== EIF4H – Eukaryotic translation initiation factor 4H, Macaca mulatta [F7HNN0] ==

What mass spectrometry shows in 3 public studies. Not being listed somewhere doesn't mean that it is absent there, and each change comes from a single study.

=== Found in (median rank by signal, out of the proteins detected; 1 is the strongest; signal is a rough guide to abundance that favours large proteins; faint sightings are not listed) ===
- pancreas — rank 510 of 5300 (1 study)
- stomach — rank 600 of 6600 (1 study)
- adrenal gland — rank 660 of 7100 (1 study)
- primary visual cortex — rank 270 of 1200 (1 study)
- entorhinal cortex — rank 300 of 1300 (1 study)
- duodenum — rank 710 of 5900 (1 study)
- supramarginal gyrus — rank 760 of 6200 (1 study)
- ileocecum — rank 740 of 5300 (1 study)
- thyroid gland — rank 730 of 5000 (1 study)
- kidney — rank 870 of 5900 (1 study)
- frontal pole — rank 880 of 6000 (1 study)
- femoral vein — rank 910 of 3300 (1 study)
- spleen — rank 1300 of 6400 (1 study)
- dorsolateral prefrontal cortex — rank 540 of 1100 (1 study)

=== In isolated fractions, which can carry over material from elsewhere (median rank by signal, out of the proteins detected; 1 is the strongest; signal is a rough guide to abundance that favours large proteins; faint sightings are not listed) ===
- prefrontal cortex, heat-stable fraction — rank 87 of 1200 (1 study)